## Mesocricetus auratus Ech1 – Delta(3 5)-Delta(2 4)-dienoyl-CoA isomerase mitochondrial

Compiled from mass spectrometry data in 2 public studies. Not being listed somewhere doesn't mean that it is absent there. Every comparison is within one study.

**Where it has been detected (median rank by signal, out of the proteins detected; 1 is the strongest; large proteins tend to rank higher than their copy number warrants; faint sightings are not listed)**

• inferior colliculus  rank 1200 of 5000 (1 study)
• BHK-21 cells  rank 4800 of 7000 (1 study)

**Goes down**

• 4 °C cold exposure vs 37 °C [hamster BHK-21 fibroblast cells]: 2.2-fold (n=4)